**Xenopus tropicalis camk2d – calcium/calmodulin-dependent protein kinase [A0A6I8QT10]**

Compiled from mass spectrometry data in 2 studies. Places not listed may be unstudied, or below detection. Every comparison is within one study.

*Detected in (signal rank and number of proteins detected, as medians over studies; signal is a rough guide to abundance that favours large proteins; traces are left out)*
toe tip with claw; rank 960 of 2100 (1 study)
embryo; rank 1200 of 1900 (1 study)
toe tip; rank 1600 of 2300 (1 study)

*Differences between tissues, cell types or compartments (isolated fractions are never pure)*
clawed inner toe tips vs back skin, in Xenopus tropicalis: 6.4-fold higher (n=3)